HNRNPAB Heterogeneous nuclear ribonucleoprotein A/B, Canis lupus

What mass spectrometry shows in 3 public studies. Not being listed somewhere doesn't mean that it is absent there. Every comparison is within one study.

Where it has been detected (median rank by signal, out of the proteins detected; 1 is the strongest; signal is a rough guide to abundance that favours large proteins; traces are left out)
  endothelial colony-forming cells	no. 280 of 7200 (1 study)
  MDCK cells (Canis lupus familiaris with Influenza A virus)	no. 900 of 1300 (1 study)
  SI-6 cells (Canis lupus familiaris with Influenza A virus)	no. 940 of 1300 (1 study)

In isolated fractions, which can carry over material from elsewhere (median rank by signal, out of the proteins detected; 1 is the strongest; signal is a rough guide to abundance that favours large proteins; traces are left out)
  jejunum, mucus	no. 210 of 3500 (1 study)
  duodenum, mucus	no. 240 of 3300 (1 study)
  ileum, mucus	no. 250 of 3100 (1 study)
  proximal colon, mucus	no. 300 of 3200 (1 study)
  distal colon, mucus	no. 350 of 3600 (1 study)
  cecum, mucus	no. 460 of 2700 (1 study)